Title: Mytilus galloprovincialis MGAL_10B055591 – T-complex protein 1 subunit delta [A0A8B6FRQ3]

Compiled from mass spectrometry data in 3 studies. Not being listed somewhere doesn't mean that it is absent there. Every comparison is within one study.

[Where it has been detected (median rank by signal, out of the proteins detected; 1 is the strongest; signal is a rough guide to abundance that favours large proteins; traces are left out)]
- gill; rank 750 of 3600 (1 study)
- oocytes; rank 680 of 2700 (1 study)
- hemocytes; rank 700 of 1100 (1 study)